**Rattus norvegicus Cntf Ciliary neurotrophic factor**

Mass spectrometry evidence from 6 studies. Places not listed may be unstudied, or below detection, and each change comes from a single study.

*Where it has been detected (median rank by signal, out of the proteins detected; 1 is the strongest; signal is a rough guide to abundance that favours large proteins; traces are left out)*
trigeminal ganglion	rank 1000 of 4800 (1 study)
spinal cord	rank 1800 of 6200 (3 studies, 1400 to 4100)
cochlea	rank 1400 of 2000 (1 study)

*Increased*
hippocampus of young (1.5-month-old) male rats; NHE6 knockout vs wild type: 2.1-fold (n=7)
hippocampus of 8.5-month-old male rats; NHE6 knockout vs wild type: 1.6-fold (n=7)